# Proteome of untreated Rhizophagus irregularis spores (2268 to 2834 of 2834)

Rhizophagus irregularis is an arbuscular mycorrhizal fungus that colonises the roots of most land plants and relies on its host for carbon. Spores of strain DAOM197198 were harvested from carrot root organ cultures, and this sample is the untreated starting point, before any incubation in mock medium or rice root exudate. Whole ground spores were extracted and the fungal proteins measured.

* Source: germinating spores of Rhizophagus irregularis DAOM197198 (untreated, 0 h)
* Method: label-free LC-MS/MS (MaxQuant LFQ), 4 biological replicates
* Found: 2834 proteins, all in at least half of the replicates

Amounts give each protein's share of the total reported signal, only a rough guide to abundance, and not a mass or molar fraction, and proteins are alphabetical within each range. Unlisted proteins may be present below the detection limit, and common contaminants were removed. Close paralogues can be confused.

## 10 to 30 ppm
Flap endonuclease 1 (FEN1); Pe_pgrs (GLOINDRAFT_114754); Serine/threonine/tyrosine-interacting protein (GLOINDRAFT_154539); Ser/thr protein phosphatase family protein (GLOINDRAFT_185296); GLOINDRAFT_22694; F-box domain-containing protein (GLOINDRAFT_250787); Abc transporter protein (GLOINDRAFT_290200); Uncharacterized protein (GLOINDRAFT_336072); Peptidyl-prolyl cis-trans isomerase (GLOINDRAFT_337207); Dynein heavy chain 1, cytosolic (GLOINDRAFT_339064).
MRP family ATP-binding protein (GLOINDRAFT_339508); Uncharacterized protein (GLOINDRAFT_346697); Uncharacterized protein (GLOINDRAFT_348513); Phosphatidate cytidylyltransferase (GLOINDRAFT_348829); SMP domain-containing protein (GLOINDRAFT_349255); Ubiquitin domain-containing protein (GLOINDRAFT_349338); Small ubiquitin-related modifier (GLOINDRAFT_349867); Uncharacterized protein (GLOINDRAFT_870); Diphthine synthase (GLOIN_2v1450207); Cyclin-dependent serine/threonine-protein kinase pho85 (GLOIN_2v1453641).
Glycoside hydrolase family 5 protein (GLOIN_2v1454594); Hamartin (GLOIN_2v1470969); Mitochondrial inner membrane protease ATP23 (GLOIN_2v1476084); Cytidine deaminase-like protein (GLOIN_2v1478664); Universal stress protein a-like protein (GLOIN_2v1484070); Hsp70 family protein (GLOIN_2v1484166); Retinol dehydrogenase 12 (GLOIN_2v1487745); Cyclopropane-fatty-acyl-phospholipid synthase-like protein (GLOIN_2v1490561); Metallo-dependent phosphatase-like protein (GLOIN_2v1494770); Dcd (Development and cell death) domain protein (GLOIN_2v1498663).
ARM repeat-containing protein (GLOIN_2v1500310); Ragulator complex protein lamtor1-like (GLOIN_2v1505095); Btb/poz domain-containing protein 9-like (GLOIN_2v1508288); Pre-mRNA-splicing factor RBM22/SLT11 (GLOIN_2v1508761); Eukaryotic translation initiation factor 2C 2 (GLOIN_2v1516785); Transmembrane protein 199 (GLOIN_2v1517326); Calmodulin-dependent protein kinase I (GLOIN_2v1521262); Uncharacterized protein (GLOIN_2v1524126); PTH2-domain-containing protein (GLOIN_2v1525095); Domain membrane protein (GLOIN_2v1525681).
Signal recognition particle receptor beta subunit-domain-containing protein (GLOIN_2v1527713); Kelch-like protein 17 (GLOIN_2v1534689); Tubulin specific chaperone cofactor e (GLOIN_2v1536599); 3-methylcrotonyl-CoA carboxylase beta subunit (GLOIN_2v1538152); Uncharacterized protein (GLOIN_2v1539518); Putative sad1 interacting factor 1 protein (GLOIN_2v1541270); E3 ubiquitin protein ligase (GLOIN_2v1542053); Protein transport protein SEC61 subunit beta (GLOIN_2v1542265); Glucosamine 6-phosphate N-acetyltransferase (GLOIN_2v1543581); Ubiquitin-like protein 3 (GLOIN_2v1547865).
Terpene utilization protein atua (GLOIN_2v1550045); Dynamin family protein (GLOIN_2v1555059); F-type H+-transporting ATPase subunit h (GLOIN_2v1558735); Sphingomyelin phosphodiesterase 2 (GLOIN_2v1572363); SNARE Psy1 (GLOIN_2v1577788); Cell cycle related kinase (GLOIN_2v1578138); Endocytosis-related protein (GLOIN_2v1581824); Optic atrophy 3 family protein (GLOIN_2v1585345); Ccch-type zinc finger-containing protein (GLOIN_2v1589827); FIST domain-containing protein (GLOIN_2v1593322).
Acyl-CoA N-acyltransferase (GLOIN_2v1595565); Protein JSN1 (GLOIN_2v1602563); DNA topoisomerase 2-associated protein PAT1 (GLOIN_2v1604893); Mitochondrial chch domain protein (GLOIN_2v1605283); Exosome complex exonuclease rrp45 (GLOIN_2v1605825); Carnitinyl-coa dehydratase (GLOIN_2v1606627); DNA-directed RNA polymerase II subunit RPB7 (GLOIN_2v1607822); AP-3 adaptor complex subunit mu (GLOIN_2v1610850); 3-hydroxyisobutyryl-CoA hydrolase, mitochondrial (GLOIN_2v1619721); Mitochondrial 54S ribosomal protein YmL3 (GLOIN_2v1623609).
GTP cyclohydrolase I (GLOIN_2v1624302); ER to Golgi transport protein yos1 (GLOIN_2v1625049); Putative pre-mRNA processing factor 3 (GLOIN_2v1627659); Nst UDP-galactose transporter (GLOIN_2v1633014); CCR4-NOT transcription complex subunit 3 (GLOIN_2v1633847); Ferric-chelate reductase (GLOIN_2v1635094); Putative Alpha/beta superfamily hydrolase (GLOIN_2v1646060); Hsp70 family protein (GLOIN_2v1646273); Autophagy protein atg27 (GLOIN_2v1647630); Transcription elongation regulator 1 (GLOIN_2v1654389).
RNA binding protein Ligatin/Tma64 (GLOIN_2v1654924); Class 2 transcription repressor nc2 subunit alpha (GLOIN_2v1657638); AIG1-type G domain-containing protein (GLOIN_2v1658506); Elongator complex protein 2 (GLOIN_2v1661235); DNA-(apurinic or apyrimidinic site) lyase (GLOIN_2v1661738); Ras superfamily GTPase (GLOIN_2v1664368); AP-3 complex subunit delta (GLOIN_2v1673472); Ras-GEF domain-containing protein (GLOIN_2v1681113); TMEM135_C_rich domain-containing protein (GLOIN_2v1687991); Sec1 family domain-containing protein 1 (GLOIN_2v1689616).
Chitin-binding type-1 domain-containing protein (GLOIN_2v1691740); Brefeldin A-inhibited guanine nucleotide-exchange protein (GLOIN_2v1695596); ABC multidrug transporter Mdr1 (GLOIN_2v1702847); WD repeat protein Pop3 (GLOIN_2v1704049); Putative Smplekin (GLOIN_2v1704662); Actin-like protein arp5 (GLOIN_2v1705774); GTPase activating protein (GLOIN_2v1708001); AD domain-containing protein (GLOIN_2v1710303); F-box protein pp2-a12-like (GLOIN_2v1717070); DNAJ domain protein, DNAJC11 family (GLOIN_2v1717485).
t-SNARE (GLOIN_2v1721195); HIT-like domain-containing protein (GLOIN_2v1726203); Osomolarity two-component system, sensor histidine kinase NIK1 (GLOIN_2v1729848); Pre-mRNA-splicing factor cwc2 (GLOIN_2v1733140); mitochondrial import inner membrane translocase subunit Tim10 (GLOIN_2v1735488); Uncharacterized protein (GLOIN_2v1738391); T9ss c-terminal target domain-containing protein (GLOIN_2v1739482); Conserved fungal protein (GLOIN_2v1753948); Dynamin family-domain-containing protein (GLOIN_2v1762030); Lanthionine synthetase c family protein (GLOIN_2v1763456).
Eukaryotic translation initiation factor 2C 2 (GLOIN_2v1764424); Crinkler effector protein N-terminal domain-containing protein (GLOIN_2v1766211); Ddhd family phospholipase (GLOIN_2v1768480); Cleavage and polyadenylation specificity factor subunit 1 (GLOIN_2v1771245); Fad binding domain protein (GLOIN_2v1779018); Cytochrome P450 (GLOIN_2v1779144); 3-methylcrotonyl-CoA carboxylase alpha subunit (GLOIN_2v1781481); Kinase-like domain-containing protein (GLOIN_2v1784011); Zinc metalloproteinase (GLOIN_2v1784181); Farnesyl-diphosphate farnesyltransferase (GLOIN_2v1784198).
Elongator complex protein 1 (GLOIN_2v1784559); Retinol dehydrogenase 13-like (GLOIN_2v1786135); AMP-binding enzyme protein (GLOIN_2v1787258); Hsp70 family protein (GLOIN_2v1788288); Putative Pre-60S factor REI1 (GLOIN_2v1794567); 70 kDa heat shock protein 3 (GLOIN_2v1854354); Cytochrome P450 (GLOIN_2v1855859); Cyclophilin family peptidyl-prolyl cis-trans isomerase Cyp7 (Predicted) (GLOIN_2v1874324); Sequence orphan (GLOIN_2v1876708); Isoflavone reductase family protein cipa (GLOIN_2v1878053).
Phosphatidylinositol glycan, class F (GLOIN_2v1878288); Carboxypeptidase (GLOIN_2v1879648); Kelch-like protein 17 (GLOIN_2v1881106); Kinase-like domain-containing protein (GLOIN_2v1881909); Splicing factor 3A subunit 2 (GLOIN_2v1884307); Deoxyhypusine hydroxylase (LIA1); U6 snRNA-associated Sm-like protein LSm1 (LSM1); U6 snRNA-associated Sm-like protein LSm3 (LSM3); U6 snRNA-associated Sm-like protein LSm8 (LSM8); Methylthioribulose-1-phosphate dehydratase (MDE1).
Mediator of RNA polymerase II transcription subunit 17 (MED17); Methylthioribose-1-phosphate isomerase (MRI1); DUF262 domain-containing protein (RIR_0022600); Inosine triphosphate pyrophosphatase (RIR_0087500); Actin cortical patch component lsb4 (RIR_0099500); Acetoacetyl-CoA synthetase (RIR_0099900); Superoxide dismutase, Fe-Mn family (RIR_0102700); Vacuolar acidification-related protein (RIR_0157300); Sterol binding ankyrin repeat protein (RIR_0161100); Pre-mRNA-splicing factor ATP-dependent RNA helicase DHX15/PRP43 (RIR_0163300).
CP2 transcription factor (RIR_0173500); Mosc domain protein (RIR_0181700); Nucleoporin POM152 (RIR_0194500); Putative endosomal spry domain protein (RIR_0254300); Choline dehydrogenase (RIR_0260400); THO complex subunit 1 (RIR_0272300); Eukaryotic translation initiation factor 2c 2 (RIR_0281400); Uncharacterized protein (RIR_0286500); RNA binding protein (RIR_0288700); Spindle pole body component (RIR_0293200).
von willebrand factor type a domain protein, partial (RIR_0309400); Duf89 family protein (RIR_0340400); Forkhead transcription factor (RIR_0353900); Crinkler family protein (RIR_0381300); Solute carrier family 25 (Mitochondrial carrier protein), member 16 (RIR_0390400); Guanyl-nucleotide exchange factor sec2 (RIR_0489400); Type I protein arginine methyltransferase (RIR_0495500); Peptide alpha-n-acetyltransferase nat2 (RIR_0502400); Phosphatase activator (RIR_0566700); Actin cortical patch component, with ef hand and wh2 motif panl (RIR_0614600).
Duf1941 family protein (RIR_0616200); Camp-dependent protein kinase pathway protein (RIR_0639000); Chitobiosyldiphosphodolichol beta-1,4 mannosyltransferase (RIR_0677400); K+ channel tetramerisation subfamily protein (RIR_0708300); Phospholipid:diacylglycerol acyltransferase (RIR_0712500); Sulfate permease, SulP family (RIR_0712800); VWFA domain-containing protein (RIR_0752600); Transcriptional regulatory protein (RIR_0760500); Karyopherin kap111 (RIR_0762500); Iron ion homeostasis-related protein (RIR_0763200).
Uncharacterized protein (RIR_0767600); Conserved fungal protein (RIR_0839600); Protein phosphatase regulatory subunit ekc1 (RIR_0928500); 2-oxoisovalerate dehydrogenase subunit alpha (RIR_1037900); Sec14 cytosolic factor family phosphatidylinositol transporter (RIR_1060100); Cytochrome P450 monooxygenase (RIR_1066200); Serine/threonine protein kinase (RIR_1074100); Mitochondrial thiamine pyrophosphate transporter (Predicted) (RIR_1075600); Uncharacterized protein (RIR_1082100); Cytochrome p450 monooxygenase (RIR_1104200).
Duf1682 family protein (RIR_1111900); Methionyl-tRNA synthetase (RIR_1115600); Putative Transcription initiation factor TFIID subunit 5 (RIR_1117700); Glucose-repressible alcohol dehydrogenase transcriptional effector (RIR_1162600); Argonaute binding protein 2 (RIR_1178200); RIR_1180900; Uncharacterized protein (RIR_1210800); Protein phosphatase (RIR_1257100); Cargo-transport protein ypp1 (RIR_1271000); RalA-binding protein 1 (RIR_1281100).
Vacuolar protein sorting-associated protein 33 (RIR_1288600); RIR_1306200; Kelch-like protein 17 (RIR_1313300); Serine/threonine-protein kinase sty8-like (RIR_1347000); Serine/threonine protein phosphatase 5 phosphatase, putative (RIR_1384800); Mitochondrial ATPase complex subunit ATP10 (RIR_1423700); Uncharacterized protein (RIR_1424400); Uncharacterized protein (RIR_1424800); Expressed protein (RIR_1430800); Tyrosine kinase domain protein (RIR_1459100).
Hsp70 family protein (RIR_1483300); Microtubule-associated protein 1a (RIR_1499800); Fad binding domain protein (RIR_1528400); Uncharacterized protein (RIR_1542900); 5-nucleotidase (RIR_1579500); Gyf domain protein (RIR_1675600); Mitogen-activated protein kinase kinase kinase (RIR_1675900); TAG lipase / lysophosphatidylethanolamine acyltransferase (RIR_1689600); Inorganic phosphate transporter (Predicted) (RIR_1759500); Serine/threonine protein kinase (RIR_1766500).
Protein ATP-binding cassette transporter (RIR_1777600); Calmodulin-dependent protein kinase (RIR_1782200); U3 small nucleolar RNA-associated protein 3 (RIR_1820700); Uncharacterized protein (RIR_1837000); Branched-chain-amino-acid aminotransferase-like protein 1 (RIR_1848000); Glucuronosyltransferase (RIR_1868400); Uncharacterized protein (RIR_1871400); Uncharacterized protein (RIR_1890800); 2,5-diamino-6-(Ribosylamino)-4(3H)-pyrimidinone 5-phosphate reductase (RIR_1925600); Protein-serine/threonine kinase (RIR_1943900).
SWI/SNF-related matrix-associated actin-dependent regulator of chromatin subfamily A3 (RIR_1974400); Serine/threonine-protein kinase 24/25/MST4 (RIR_1982800); Kexin (RIR_1994000); Chitin synthase regulator 3 (RIR_1994400); Ap-1 adaptor complex subunit beta subunit (RIR_1999900); Hsp70 family protein (RIR_2024500); Serine/threonine protein kinase (RIR_2077700); Kinesin family member 1 (RIR_2120800); Chromatin structure-remodeling complex subunit RSC9 (RIR_2122200); Fad binding domain protein (RIR_2160800).
mRNA polyadenylation-related protein (RIR_2174100); Ras-related GTP-binding protein A/B (RIR_2181200); Pirin domain protein (RIR_2214800); Uncharacterized protein (RIR_2234800); PB1 domain-containing protein (RIR_2237800); Calcineurin temperature suppressor cts1 (RIR_2255200); Serine/threonine protein kinase (RIR_2308300); Serine/threonine/tyrosine protein kinase rad53 (RIR_2308600); Ubiquitin domain-containing protein (RIR_2312400); Cohesin complex subunit SA-1/2 (RIR_2364400).
Cytochrome oxidase complex assembly protein COA1 (RIR_2450800); Serine/threonine protein kinase (RIR_2460200); E3 ubiquitin-protein ligase rnf213-like (RIR_2489800); Splicing factor 3B subunit 2 (RIR_2494800); ADP-ribosylation factor GTPase-activating protein 1 (RIR_2515900); Protoplast regeneration and killer toxin resistance protein (RIR_2547700); Golgi to vacuole transport-related protein (RIR_2561800); GAR domain-containing protein (RIR_2563100); Partner of Y14 and mago (RIR_2592200); Neurofibromin 1 (RIR_2622700).
Putative Glutathione transferase omega-1 (RIR_2625600); Ribosomal RNA methyltransferase Nop2 (RIR_2659700); mRNA capping nucleoside-triphosphatase (RIR_2700700); RNA lariat debranching enzyme (RIR_2701300); Uncharacterized protein (RIR_2722400); C2H2-type domain-containing protein (RIR_2729000); Putative berberine family protein (RIR_2730100); Mynd domain protein (RIR_2778500); Flagellar calcium-binding protein-like (RIR_2803100); Conserved protein Mug157 (RIR_2814500).
Uncharacterized protein (RIR_2823200); mRNA guanylyltransferase (RIR_2844000); Nucleus protein (RIR_2862100); Trimethyllysine dioxygenase (RIR_2863400); Malonyl-CoA decarboxylase (RIR_2866900); Serine/threonine-protein phosphatase 2A activator (RIR_2874100); Leucine-rich repeat-containing protein (RIR_2886500); Pap2 phosphatidic acid phosphatase (RIR_2921300); DNA-directed DNA polymerase (RIR_2964300); ATP-binding cassette transporter atm1 (RIR_2966500).
Splicing factor u2af-associated protein 2 (RIR_2968800); Lipase (RIR_2969000); Cytosine-mismatch binding protein 1 (RIR_2970600); Cbs and pb1 domain-containing protein (RIR_2973200); C2h2 transcription factor (RIR_2975500); 5-3 exoribonuclease 2 (RIR_3034900); Bola domain protein (RIR_3063800); Ste20-like serine/threonine protein kinase (RIR_3070100); Structural maintenance of chromosomes protein (RIR_3075200); Zinc finger protein (RIR_3075300).
Bar adaptor protein (RIR_3080800); Copii-coated vesicle component erv46 (RIR_3081900); Glutamate-cysteine ligase regulatory subunit (Predicted) (RIR_3088600); Solute carrier family 25 (Peroxisomal adenine nucleotide transporter), member 17 (RIR_3100900); NADH dehydrogenase Fe-s protein 5 (RIR_3113400); Ubiquitin carboxyl-terminal hydrolase (RIR_3114300); Leucyl-tRNA synthetase (RIR_3116000); Proline dehydrogenase (RIR_3146000); Serine-threonine protein kinase (RIR_3160900); Sel1 repeat domain-containing protein (RIR_3187400).
Uncharacterized protein (RIR_3205700); Mot1 helicase-like protein (RIR_3206000); Ring zinc finger domain-containing protein (RIR_3242300); Nuclear cohesin complex protein (RIR_3254700); Pre-mRNA-processing factor 17 (RIR_3260500); Transferase hexapeptide domain protein (RIR_3263700); DNA-directed RNA polymerase II subunit RPB3 (RIR_3266100); Disulfide oxidoreductase (RIR_3286700); Snrna-activating protein complex subunit 4 (RIR_3295200); Derlin (RIR_3296500).
Ribosomal large subunit assembly and maintenance-related protein (RIR_3319100); Uncharacterized protein (RIR_3336300); Type II pantothenate kinase (RIR_3346700); Oligosaccharide translocation protein RFT1 (RIR_3349800); Cell polarity protein mor2 (RIR_3440200); Uncharacterized protein (RIR_3473600); NADPH-adrenodoxin reductase (RIR_3479400); Far upstream element-binding protein 3 isoform x1 (RIR_3482600); Epsin protein (RIR_3490400); C-5 cytosine methyltransferase DmtA (RIR_3490900).
Uncharacterized protein (RIR_3514200); Pseudouridine 5-phosphatase (RIR_3517400); Phospholipid-transporting ATPase (RIR_3522410); DNA topoisomerase 2 (RIR_3534300); Elongation factor Ts, mitochondrial (TSF1).

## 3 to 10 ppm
Kelch-like protein 17 (GLOINDRAFT_24647); Hsp70 family protein (GLOINDRAFT_310094); Hsp70 family protein (GLOINDRAFT_310100); Cleft lip and palate associated transmembrane protein, putative (GLOINDRAFT_338750); Uncharacterized protein (GLOINDRAFT_340966); Ubiquitin family protein (GLOINDRAFT_346421); Collagen triple helix repeat protein (GLOINDRAFT_349288); Sorting nexin (Predicted) (GLOINDRAFT_349333); Btb/poz domain-containing protein 19 (GLOINDRAFT_6789); Mitochondrial chaperone BCS1 (GLOINDRAFT_75656); Phosphoprotein phosphatase CDC14 (GLOINDRAFT_76480); Endoglucanase (GLOIN_2v1454558); Mitochondrial carrier domain-containing protein (GLOIN_2v1457571); Ribosomal subunit biogenesis RNA-binding protein (GLOIN_2v1464653); WW domain-containing protein (GLOIN_2v1480602); Expressed protein (GLOIN_2v1487012); Cell division control protein 24 (GLOIN_2v1488206); Mitochondrial inner membrane transporter (GLOIN_2v1490472); Structural maintenance of chromosomes protein (GLOIN_2v1517738); Cytochrome b pre-mRNA-processing protein 3 (GLOIN_2v1528251); Mitochondrial 37S ribosomal protein MRPS9 (GLOIN_2v1528489); Non-specific serine/threonine protein kinase (GLOIN_2v1528629); C3HC zinc finger-like-domain-containing protein (GLOIN_2v1529261); RRM domain-containing protein (GLOIN_2v1532743); AP-2 complex subunit alpha (GLOIN_2v1537970); SAM domain-containing protein (GLOIN_2v1542620); Protein o-mannosyl-transferase 2-like (GLOIN_2v1543209).
Restriction endonuclease domain-containing protein (GLOIN_2v1546814); Pih1 domain-containing protein 1 (GLOIN_2v1547855); Adenosine kinase (GLOIN_2v1553564); Coiled-coil domain-containing protein 115-like (GLOIN_2v1560745); E3 ubiquitin-protein ligase (GLOIN_2v1563266); Uncharacterized protein (GLOIN_2v1564725); Upf0183 protein at3g51130 (GLOIN_2v1570498); Uncharacterized protein (GLOIN_2v1572465); Essential nuclear protein 1 (GLOIN_2v1574577); Alpha-protein kinase 1-like (GLOIN_2v1578509); Cell number regulator 3-like (GLOIN_2v1590065); NADH dehydrogenase 1 alpha subcomplex 4 (GLOIN_2v1595142); DNA-binding protein hgh1 (GLOIN_2v1596279); Nuclear pore complex protein Nup98-Nup96 (GLOIN_2v1598404); Uncharacterized protein (GLOIN_2v160065); Endocytosis-related protein (GLOIN_2v1603818); Mitochondrial 54S ribosomal protein YmL4 (GLOIN_2v1603903); Uncharacterized protein (GLOIN_2v1604326); NADH dehydrogenase [ubiquinone] 1 beta subcomplex subunit 7 (GLOIN_2v1618641); Nrd1 complex RNA-binding subunit (GLOIN_2v1620702); Glutathione S-transferase (GLOIN_2v1620778); Periodic tryptophan protein 2 (GLOIN_2v1623029); F-box domain-containing protein (GLOIN_2v1634845); DNA-dependent ATPase MGS1 protein (GLOIN_2v1638602); Copper-transporting ATPase (GLOIN_2v1639093); Pinin/sdk/mema domain protein (GLOIN_2v1643908); Expressed protein (GLOIN_2v1648923).
Putative translation elongation factor 2 (GLOIN_2v1651430); MARVEL domain-containing protein (GLOIN_2v1656378); Alpha/beta fold family hydrolase (GLOIN_2v1661910); Major facilitator superfamily transporter (GLOIN_2v1677353); Cysteine and glycine-rich protein (GLOIN_2v1679963); AMP binding enzyme (GLOIN_2v1688673); DNA-binding wrky transcription factor (GLOIN_2v1694250); IK cytokine (GLOIN_2v1701054); Glycoside hydrolase family 63 protein (GLOIN_2v1701873); Kinase-like domain-containing protein (GLOIN_2v1719160); Nitric oxide synthase-interacting protein (GLOIN_2v1723651); Swarming motility protein ybia (GLOIN_2v1723826); Beta-catenin-like protein 1 (GLOIN_2v1726903); Uba domain protein ucp14 (GLOIN_2v1727500); Splicing factor subunit (GLOIN_2v1728020); Putative tyrosine decarboxylase 1 (GLOIN_2v1742707); Homoserine O-acetyltransferase (GLOIN_2v1745041); 3,4-dihydroxy-2-butanone 4-phosphate synthase (GLOIN_2v1752584); WD40-repeat-containing domain protein (GLOIN_2v1762364); Uncharacterized protein (GLOIN_2v1765266); Transcription elongation factor SPT5 (GLOIN_2v1767920); BTB domain-containing protein (GLOIN_2v1769234); Uncharacterized protein (GLOIN_2v1771513); DNA helicase (GLOIN_2v1771534); Btb/poz domain-containing protein 9 (GLOIN_2v1778225); Mitochondrial ribosomal protein subunit L19 (GLOIN_2v1778848); Dolichyl-phosphate-mannose-protein mannosyltransferase (GLOIN_2v1829257).
Elongator complex protein 3 (GLOIN_2v1833221); Kinase-like domain-containing protein (GLOIN_2v1839555); Uncharacterized protein (GLOIN_2v1845079); Exopolyphosphatase (GLOIN_2v1854733); Tellurium resistance protein terz-like, partial (GLOIN_2v1880554); Ricin B-type lectin domain-containing protein (GLOIN_2v1883121); Mediator of RNA polymerase II transcription subunit 16 (MED16); RNA cytidine acetyltransferase (NAT10); Cytosolic Fe-S cluster assembly factor NBP35 (NBP35); Transcription initiation factor iif subunit alpha (RIR_0094300); Mitotic spindle assembly checkpoint protein MAD1 (RIR_0100500); ER to Golgi transport-related protein (RIR_0101200); Uncharacterized protein (RIR_0165000); Cdc73 RNA polymerase II accessory factor (RIR_0187700); Carboxypeptidase s1 (RIR_0206200); RIR_0360700; U3 small nucleolar RNA-associated protein 12 (RIR_0428700); M protein repeat protein (RIR_0433700); Trafficking protein particle complex subunit 1 (RIR_0433900); Charged multivesicular body protein 4 (RIR_0500400); Btb/poz domain-containing protein 9 (RIR_0547700); Serine/threonine protein kinase (RIR_0554000); 1-acylglycerol-3-phosphate O-acyltransferase (RIR_0571100); Phospholipid-transporting ATPase (RIR_0598300); Uncharacterized protein (RIR_0609700); rRNA biogenesis protein RRP5 (RIR_0616100); Uncharacterized protein (RIR_0671000).
RHO1 GDP-GTP exchange protein 1/2 (RIR_0672200); Elongation of fatty acids protein (RIR_0754700); Thioredoxin-related transmembrane protein 2 homolog (RIR_0754900); Histone deacetylation-related protein (RIR_0765000); U3 small nucleolar RNA-associated protein 5 (RIR_0822800); Copper homeostasis protein (RIR_0826800); 3-5 exonuclease for RNA 3 ss-tail (RIR_0857100); Fas1 domain-containing protein (RIR_0860200); Uncharacterized protein (RIR_0887900); Actin cortical patch component End3 (Predicted) (RIR_1034500); Beach domain protein (RIR_1040200); NAD-dependent epimerase/dehydratase (RIR_1046900); GTPase-activating protein (RIR_1068400); Integral membrane protein (RIR_1113300); Cytochrome p450 monooxygenase (RIR_1119500); Uncharacterized protein (RIR_1125100); LAO/AO transport system kinase (RIR_1221500); Mitochondrion protein (RIR_1239500); Nuclear pore protein ely5 (RIR_1270900); Threonyl-tRNA synthetase (RIR_1272200); ER to Golgi transport-related protein (RIR_1284400); Mediator of RNA polymerase II transcription subunit 5 (RIR_1287000); Sel1 repeat domain-containing protein (RIR_1323100); MIR domain-containing protein (RIR_1366100); Lysosomal acid lipase/cholesteryl ester hydrolase (RIR_1373200); Mitochondrial 54S ribosomal protein YmL17/YmL30 (RIR_1373300); Mitochondrial 54S ribosomal protein YmL6 (RIR_1374600).
Peptidase (RIR_1412900); Uncharacterized protein (RIR_1417100); Uncharacterized protein (RIR_1417200); Uncharacterized protein (RIR_1482800); Hsp70 family protein (RIR_1500000); Translation initiation factor 4G (RIR_1524400); 60kDa lysophospholipase (RIR_1617200); Cytochrome p450 monooxygenase (RIR_1644400); Cap1 methyltransferase (RIR_1668300); Putative aarF domain-containing kinase (RIR_1743700); Uncharacterized protein (RIR_1773400); Cytochrome P450 monooxygenase (RIR_1777900); Spindle pole body component (RIR_1805400); Sacsin-like, partial (RIR_1844000); p-loop containing nucleoside triphosphate hydrolase protein (RIR_1899300); Ubiquilin (RIR_1935300); Sac3/ganp domain protein associated with nuclear localization of protein (RIR_1947500); Protein kinase domain-containing protein (RIR_1961600); Vacuolar protein sorting-associated protein IST1 (RIR_1967600); Charged multivesicular body protein 6 (RIR_1967700); Uncharacterized protein (RIR_1986500); SURF1-like protein (RIR_1996900); Methionine aminopeptidase (RIR_2021500); Rab proteins geranylgeranyltransferase component (RIR_2043400); Lipase ATG15 (RIR_2047100); Putative NADPH oxidase (RIR_2064900); Uncharacterized protein (RIR_2122400).
Multidrug resistance-associated protein 1-like (RIR_2147200); COX assembly mitochondrial protein (RIR_2181100); CCR4-NOT transcription complex subunit 4 (RIR_2181700); DNA mismatch repair protein (RIR_2187800); Btb/poz domain-containing protein 19-like (RIR_2192100); Serine/threonine protein phosphatase 5 phosphatase, putative (RIR_2200200); Serine-enriched protein (RIR_2230200); Serine/threonine protein kinase (RIR_2284900); C2H2-type domain-containing protein (RIR_2296200); Rwd domain protein (RIR_2340400); Endosome-associated ubiquitin isopeptidase (RIR_2364200); Sister chromatid cohesion protein pds5 (RIR_2369900); Ubiquitin conjugating enzyme E2 (RIR_2493700); Structural maintenance of chromosomes protein (RIR_2506000); Endosomal peripheral membrane protein (RIR_2506400); Rho GTPase activating protein (RIR_2508300); Splicing factor 1 (RIR_2580700); Negative elongation factor B (RIR_2585900); Protein RER1 (RIR_2640200); Periplasmic binding protein (RIR_2645600); Indigoidine synthase a family protein (RIR_2658800); tRNA (guanine(26)-N(2))-dimethyltransferase (RIR_2674300); Protein arginine N-methyltransferase (RIR_2701100); Short chain dehydrogenase/reductase family protein (RIR_2713800); Serine/threonine protein phosphatase (RIR_2739500); Btb/poz domain-containing protein 19-like (RIR_2770700); Uncharacterized protein (RIR_2828400).
Uncharacterized protein (RIR_2832100); Dihydrolipoyllysine-residue succinyltransferase component 2-oxoglutarate dehydrogenase (RIR_2870300); Mir domain containing protein (RIR_2897600); Extracellular dihydrogeodin oxidase/laccase (RIR_2958200); Putative ATP-binding cassette transporter (RIR_2968300); Cleavage stimulation factor subunit 1 (RIR_2975400); U4/U6 small nuclear ribonucleoprotein PRP4 (RIR_2977400); 5-3 exoribonuclease 2 (RIR_3035000); Negative regulation of gluconeogenesis-related protein (RIR_3065400); Guanyl-nucleotide exchange factor (RIR_3069700); Rrm domain protein (RIR_3076000); Rho GTPase activator (RIR_3093500); Cell cycle arrest protein BUB3 (RIR_3114700); Serine/threonine protein kinase (RIR_3214800); Uncharacterized protein (RIR_3252300); Glucosamine 6-phosphate N-acetyltransferase (RIR_3264800); Nuclear pore complex protein Nup188 (RIR_3275700); Regulatory associated protein of mTOR (RIR_3306700); Chitin synthase regulatory factor chr2 (RIR_3325900); Dopa-dioxygenase (RIR_3347100); Ran-binding protein 9-like isoform x2 (RIR_3357000); Extracellular serine-rich protein (RIR_3444300); Nudix domain protein (RIR_3491100); tRNA (guanine-N(7)-)-methyltransferase (TRM8).

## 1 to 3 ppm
Sterol 24-C-methyltransferase (GLOINDRAFT_284207); Acetyl-coa transporter (GLOINDRAFT_348131); Histone deacetylase complex subunit sap30l (GLOIN_2v1478514); Autophagy-related protein 16, animal type (GLOIN_2v1519844); Calcium activated cation channel protein (GLOIN_2v1554656); Eukaryotic translation initiation factor 4E binding protein (GLOIN_2v1565249); Plasma membrane proteolipid 3 (GLOIN_2v1616015); Sphingosine kinase (GLOIN_2v1623965); Fam49 family protein (GLOIN_2v1733148); Condensin complex subunit 3 (GLOIN_2v1774149); SigF-like NTF2-like domain-containing protein (GLOIN_2v1875234); Chromatin structure-remodeling complex protein rsc7 (RIR_0024700); Exocyst complex protein EXO70 (RIR_0170800); Signal recognition particle receptor subunit alpha (RIR_0479000); Ptc1 protein phosphatase type 2c (RIR_0493700); Serine/threonine protein kinase (RIR_1197600); Cytochrome p450 monooxygenase (RIR_1414600); Protein FRA10AC1 (RIR_1806000); Extracellular serine-rich protein (RIR_1810300); Calpain-7 (RIR_2173200); Bar and ph domain-containing protein (RIR_2242700); Phosphatidylserine decarboxylase 1 (RIR_2558500); Uncharacterized protein (RIR_2645900); Histone acetyltransferase TRA1 (RIR_3066600); Pre-mRNA-splicing factor syf2 (RIR_3100100); Alpha-soluble NSF attachment protein (RIR_3117600); Uncharacterized protein (RIR_3236100); Fg-nucleoporin nup159 (RIR_3269300).

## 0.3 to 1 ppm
Calcineurin responsive transcription factor prz1 (RIR_1907300).